== rsmI – Ribosomal RNA small subunit methyltransferase I, Helicobacter pylori ==

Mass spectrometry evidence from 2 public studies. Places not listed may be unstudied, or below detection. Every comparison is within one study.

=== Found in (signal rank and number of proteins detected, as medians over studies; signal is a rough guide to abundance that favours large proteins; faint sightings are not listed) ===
cultured cells: #1100 of 1900 (2 studies, 780 to 1500)

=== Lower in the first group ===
trypsin shaving vs no trypsin, 10 min, unfixed cells, in shaving supernatant of live Helicobacter pylori strain J99 cells: 3.6x (n=4)
trypsin shaving vs no trypsin, 20 min, unfixed cells, in shaving supernatant of live Helicobacter pylori strain J99 cells: 4.6x (n=4)